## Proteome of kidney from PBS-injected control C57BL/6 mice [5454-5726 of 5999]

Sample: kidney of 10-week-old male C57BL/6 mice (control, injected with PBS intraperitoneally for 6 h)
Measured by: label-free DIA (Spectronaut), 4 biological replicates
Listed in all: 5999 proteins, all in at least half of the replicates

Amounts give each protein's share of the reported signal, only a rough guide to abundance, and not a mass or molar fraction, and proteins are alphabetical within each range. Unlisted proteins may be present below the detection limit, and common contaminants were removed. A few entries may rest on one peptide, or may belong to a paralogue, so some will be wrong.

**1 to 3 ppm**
Aaas, Aladin
Aasdhppt, L-aminoadipate-semialdehyde dehydrogenase-phosphopantetheinyl transferase
Abl2, Tyrosine-protein kinase ABL2
Alox12, Polyunsaturated fatty acid lipoxygenase ALOX12
Anapc4, Anaphase-promoting complex subunit 4
Ankrd49, Ankyrin repeat domain-containing protein 49
Arap3, Arf-GAP with Rho-GAP domain, ANK repeat and PH domain-containing protein 3
Arhgap12, Rho GTPase-activating protein 12
Arhgap6, Rho GTPase-activating protein 6
Arsg, Arylsulfatase G
Asap1, Arf-GAP with SH3 domain, ANK repeat and PH domain-containing protein 1
Atp13a3, Polyamine-transporting ATPase 13A3
Atp1a4, Sodium/potassium-transporting ATPase subunit alpha-4
Atp6v0a2, V-type proton ATPase 116 kDa subunit a 2
Atpsckmt, ATP synthase subunit C lysine N-methyltransferase
Atrx, Transcriptional regulator ATRX
Bbs1, BBSome complex member BBS1
Bbs9, Protein PTHB1
Bicd1, Protein bicaudal D homolog 1
Bltp2, Bridge-like lipid transfer protein family member 2
Bmpr2, Bone morphogenetic protein receptor type-2
Bod1l, Biorientation of chromosomes in cell division protein 1-like 1
Bpifa2, BPI fold-containing family A member 2
Brd1, Bromodomain-containing protein 1
Brd7, Bromodomain-containing protein 7
C2cd5, C2 domain-containing protein 5
Camsap2, Calmodulin-regulated spectrin-associated protein 2
Casp1, Caspase-1
Catsperd, Cation channel sperm-associated auxiliary subunit delta
Ccdc97, Coiled-coil domain-containing protein 97
Ccnh, Cyclin-H
Cdc37l1, Hsp90 co-chaperone Cdc37-like 1
Cdc42ep3, Cdc42 effector protein 3
Cend1, Cell cycle exit and neuronal differentiation protein 1
Cep68, Centrosomal protein of 68 kDa
Cers5, Ceramide synthase 5
Chd1, Chromodomain-helicase-DNA-binding protein 1
Clcn7, H(+)/Cl(-) exchange transporter 7
Clic6, Chloride intracellular channel protein 6
Cntfr, Ciliary neurotrophic factor receptor subunit alpha
Cntn4, Contactin-4
Cog6, Conserved oligomeric Golgi complex subunit 6
Ctdspl2, CTD small phosphatase-like protein 2
Cttnbp2nl, CTTNBP2 N-terminal-like protein
Cuedc2, CUE domain-containing protein 2
Daglb, Diacylglycerol lipase-beta
Dcun1d2, DCN1-like protein 2
Dcun1d4, DCN1-like protein 4
Ddx27, Probable ATP-dependent RNA helicase DDX27
Ddx56, Probable ATP-dependent RNA helicase DDX56
Ddx59, Probable ATP-dependent RNA helicase DDX59
Dennd1b, DENN domain-containing protein 1B
Dhx57, Putative ATP-dependent RNA helicase DHX57
Diablo, Diablo IAP-binding mitochondrial protein
Dlgap1, Disks large-associated protein 1
Dnajc8, DnaJ homolog subfamily C member 8
Dnttip1, Deoxynucleotidyltransferase terminal-interacting protein 1
Dph2, 2-(3-amino-3-carboxypropyl)histidine synthase subunit 2
Drp2, Dystrophin-related protein 2
DSCC1, Sister chromatid cohesion protein DCC1
Dusp22, Dual specificity protein phosphatase 22
Dvl3, Segment polarity protein dishevelled homolog DVL-3
Dync2i1, Cytoplasmic dynein 2 intermediate chain 1
Ednrb, Endothelin receptor type B
Egln1, Egl nine homolog 1
Ehmt1, Histone-lysine N-methyltransferase EHMT1
Eif2ak3, Eukaryotic translation initiation factor 2-alpha kinase 3
Ep400, E1A-binding protein p400
Epdr1, Mammalian ependymin-related protein 1
Ephb2, Ephrin type-B receptor 2
Ercc2, General transcription and DNA repair factor IIH helicase subunit XPD
Erg, Transcriptional regulator ERG
Ero1b, ERO1-like protein beta
Etv6, Transcription factor ETV6
Fam3b, Protein FAM3B
Fam76b, Protein FAM76B
Fbln2, Fibulin-2
Fdft1, Squalene synthase
Fgfr1op2, FGFR1 oncogene partner 2 homolog
Flt1, Vascular endothelial growth factor receptor 1
Foxo6/Foxo1, Forkhead box protein O6
Fry, Protein furry homolog
Gcc1, GRIP and coiled-coil domain-containing protein 1
Gemin5, Gem-associated protein 5
Ggps1, Geranylgeranyl pyrophosphate synthase
Gk5, Glycerol kinase 5
Gkn2, Gastrokine-2
Glt8d1, Glycosyltransferase 8 domain-containing protein 1
Gnl3l, Guanine nucleotide-binding protein-like 3-like protein
Gpcpd1, Glycerophosphocholine phosphodiesterase GPCPD1
Gramd2b, GRAM domain-containing protein 2B
Gskip, GSK3B-interacting protein
Gtf2h1, General transcription factor IIH subunit 1
Hace1, E3 ubiquitin-protein ligase HACE1
Hapln1, Hyaluronan and proteoglycan link protein 1
Heatr5a, HEAT repeat-containing protein 5A
Helz, Probable helicase with zinc finger domain
Hmox1, Heme oxygenase 1
Hs6st1, Heparan-sulfate 6-O-sulfotransferase 1
Hsd17b2, Estradiol 17-beta-dehydrogenase 2
Ifi214/Pyhin1, Pyrin and HIN domain-containing protein 1-like
Igfl, Insulin growth factor-like family member
Igsf5, Immunoglobulin superfamily member 5
Il33, Interleukin-33
Ino80, Chromatin-remodeling ATPase INO80
Insc, Protein inscuteable homolog
Ints12, Integrator complex subunit 12
Ints2, Integrator complex subunit 2
Itgb4, Integrin beta-4
Itpk1, Inositol-tetrakisphosphate 1-kinase
Itprid1, Protein ITPRID1
Itprip, Inositol 1,4,5-trisphosphate receptor-interacting protein
Kansl2, KAT8 regulatory NSL complex subunit 2
Kdm3b, Lysine-specific demethylase 3B
Kdr, Vascular endothelial growth factor receptor 2
Klhdc4, Kelch domain-containing protein 4
Klhl11, Kelch-like protein 11
Krit1, Krev interaction trapped protein 1
Ldb1, LIM domain-binding protein 1
Leng1, Leukocyte receptor cluster member 1 homolog
Lipt1, Lipoyl amidotransferase LIPT1, mitochondrial
Litaf, Lipopolysaccharide-induced tumor necrosis factor-alpha factor homolog
Lpxn, Leupaxin
Lrch3, DISP complex protein LRCH3
Lrfn2, Leucine-rich repeat and fibronectin type-III domain-containing protein 2
Lsm14b, Protein LSM14 homolog B
Lyrm1, LYR motif-containing protein 1
Lztr1, Leucine-zipper-like transcriptional regulator 1
Mad2l1bp, MAD2L1-binding protein
Magi1, Membrane-associated guanylate kinase, WW and PDZ domain-containing protein 1
Manf, Mesencephalic astrocyte-derived neurotrophic factor
Marcksl1, MARCKS-related protein
Mcfd2, Multiple coagulation factor deficiency protein 2 homolog
Mcm5, DNA replication licensing factor MCM5
Mcm6, DNA replication licensing factor MCM6
Mcpt4, Mast cell protease 4
Med4, Mediator of RNA polymerase II transcription subunit 4
Mettl13, eEF1A lysine and N-terminal methyltransferase
Mfsd3, Major facilitator superfamily domain-containing protein 3
Mfsd5, Molybdate-anion transporter
Mif4gd, MIF4G domain-containing protein
Mphosph6, M-phase phosphoprotein 6
Mthfr, Methylenetetrahydrofolate reductase (NADPH)
Mtmr14, Phosphatidylinositol-3,5-bisphosphate 3-phosphatase MTMR14
Mul1, Mitochondrial ubiquitin ligase activator of NFKB 1
Myo10, Unconventional myosin-X
Myo9a, Unconventional myosin-IXa
Nedd1, Protein NEDD1
Nefl, Neurofilament light polypeptide
Nek4, Serine/threonine-protein kinase Nek4
Nek8, Serine/threonine-protein kinase Nek8
Nelfa, Negative elongation factor A
Nfx1, Transcriptional repressor NF-X1
Nhlrc3, NHL repeat-containing protein 3
Nhsl1, NHS-like protein 1
Nhsl2, NHS-like protein 2
Nipbl, Nipped-B-like protein
Nop2, 28S rRNA (cytosine-C(5))-methyltransferase
Nrbf2, Nuclear receptor-binding factor 2
Nudt13, NAD(P)H pyrophosphatase NUDT13, mitochondrial
Os9, Protein OS-9
P3h1, Prolyl 3-hydroxylase 1
Pbrm1, Protein polybromo-1
Pdcd2l, Programmed cell death protein 2-like
Pdss2, All trans-polyprenyl-diphosphate synthase PDSS2
Pex7, Peroxisomal targeting signal 2 receptor
Pgcka1, PDCD10 and GCKIII kinases-associated protein 1
Pgghg, Protein-glucosylgalactosylhydroxylysine glucosidase
Phip, PH-interacting protein
Pik3cb, Phosphatidylinositol 4,5-bisphosphate 3-kinase catalytic subunit beta isoform
Plaur, Urokinase plasminogen activator surface receptor
Pld2, Phospholipase D2
Plekhg5, Pleckstrin homology domain-containing family G member 5
Plxnd1, Plexin-D1
Pold1, DNA polymerase delta catalytic subunit
Polr3c, DNA-directed RNA polymerase III subunit RPC3
Ppfibp2, Liprin-beta-2
Ppp1r17, Protein phosphatase 1 regulatory subunit 17
Ppp2r5b, Serine/threonine-protein phosphatase 2A 56 kDa regulatory subunit beta isoform
Pptc7, Protein phosphatase PTC7 homolog
Prkce, Protein kinase C epsilon type
Prkci, Protein kinase C iota type
Prkcz, Protein kinase C zeta type
Prkdc, DNA-dependent protein kinase catalytic subunit
Proc, Vitamin K-dependent protein C
Psmb9, Proteasome subunit beta type-9
Psmg3, Proteasome assembly chaperone 3
Pstk, L-seryl-tRNA(Sec) kinase
Ptprm/Ptprt, Receptor-type tyrosine-protein phosphatase mu
Pttg1ip, Pituitary tumor-transforming gene 1 protein-interacting protein
Pycard, Apoptosis-associated speck-like protein containing a CARD
Q8C3M9, Uncharacterized protein C2orf80 homolog
Rbl2, Retinoblastoma-like protein 2
Repin1, DNA-binding protein REPIN1
Rfx1, MHC class II regulatory factor RFX1
Rgl1, Ral guanine nucleotide dissociation stimulator-like 1
Rgl2, Ral guanine nucleotide dissociation stimulator-like 2
Ric1, Guanine nucleotide exchange factor subunit RIC1
Rif1, Telomere-associated protein RIF1
Rin2, Ras and Rab interactor 2
Rmnd5a, E3 ubiquitin-protein ligase RMND5A
Rnf214, RING finger protein 214
Robo4, Roundabout homolog 4
Ropn1l, Ropporin-1-like protein
Rreb1, Ras-responsive element-binding protein 1
Rtel1, Regulator of telomere elongation helicase 1
Rtf2, Replication termination factor 2
Sash1, SAM and SH3 domain-containing protein 1
Sbspon, Somatomedin-B and thrombospondin type-1 domain-containing protein
Sdc2, Syndecan-2
Serinc2, Serine incorporator 2
Serpina1e, Alpha-1-antitrypsin 1-5
Sharpin, Sharpin
Sipa1l3, Signal-induced proliferation-associated 1-like protein 3
Slc12a4, Solute carrier family 12 member 4
Slc2a13, Proton myo-inositol cotransporter
Slc30a5, Proton-coupled zinc antiporter SLC30A5
Smarcd1/Smarcd3, SWI/SNF-related matrix-associated actin-dependent regulator of chromatin subfamily D member 1
Smcr8, Guanine nucleotide exchange protein SMCR8
Smg1, Serine/threonine-protein kinase SMG1
Smim24, Small integral membrane protein 24
Sos1, Son of sevenless homolog 1
Sowahb, Ankyrin repeat domain-containing protein SOWAHB
Srgap1, SLIT-ROBO Rho GTPase-activating protein 1
Srgap3, SLIT-ROBO Rho GTPase-activating protein 3
Ssbp2, Single-stranded DNA-binding protein 2
Steep1, STING ER exit protein
Szt2, KICSTOR complex protein SZT2
Taf5l, TAF5-like RNA polymerase II p300/CBP-associated factor-associated factor 65 kDa subunit 5L
Tamalin, General receptor for phosphoinositides 1-associated scaffold protein
Tbl3, Transducin beta-like protein 3
Tdg, G/T mismatch-specific thymine DNA glycosylase
Tfcp2l1, Transcription factor CP2-like protein 1
Tgfbr1, TGF-beta receptor type-1
Thap11, THAP domain-containing protein 11
Tlk1, Serine/threonine-protein kinase tousled-like 1
Tmf1, TATA element modulatory factor
Tnfrsf21, Tumor necrosis factor receptor superfamily member 21
Tnrc6b, Trinucleotide repeat-containing gene 6B protein
Tox4, TOX high mobility group box family member 4
Tram2, Translocating chain-associated membrane protein 2
Trappc6a, Trafficking protein particle complex subunit 6A
Trim26, Tripartite motif-containing protein 26
Trim33, E3 ubiquitin-protein ligase TRIM33
Ttc21b, Tetratricopeptide repeat protein 21B
Tubgcp2, Gamma-tubulin complex component 2
Tubgcp3, Gamma-tubulin complex component 3
Tulp3, Tubby-related protein 3
Tyw5, tRNA wybutosine-synthesizing protein 5
Ubr5, E3 ubiquitin-protein ligase UBR5
Ucp1, Mitochondrial brown fat uncoupling protein 1
Urgcp, Up-regulator of cell proliferation
Usb1, U6 snRNA phosphodiesterase 1
Usp3, Ubiquitin carboxyl-terminal hydrolase 3
Usp46, Ubiquitin carboxyl-terminal hydrolase 46
Utp3, Something about silencing protein 10
Vegfa, Vascular endothelial growth factor A, long form
Vps37a, Vacuolar protein sorting-associated protein 37A
Vps53, Vacuolar protein sorting-associated protein 53 homolog
Vps54, Vacuolar protein sorting-associated protein 54
Vps9d1, VPS9 domain-containing protein 1
Wasf3, Actin-binding protein WASF3
Wdr47, WD repeat-containing protein 47
Wwp2, NEDD4-like E3 ubiquitin-protein ligase WWP2
Ythdf1/Ythdf2, YTH domain-containing family protein 1
Zftraf1, Zinc finger TRAF-type-containing protein 1
Zfyve21, Zinc finger FYVE domain-containing protein 21
Zgpat, Zinc finger CCCH-type with G patch domain-containing protein
Zhx1, Zinc fingers and homeoboxes protein 1
Zhx2, Zinc fingers and homeoboxes protein 2
Znf143, Zinc finger protein 143
Znf148, Zinc finger protein 148
Znf503, Zinc finger protein 503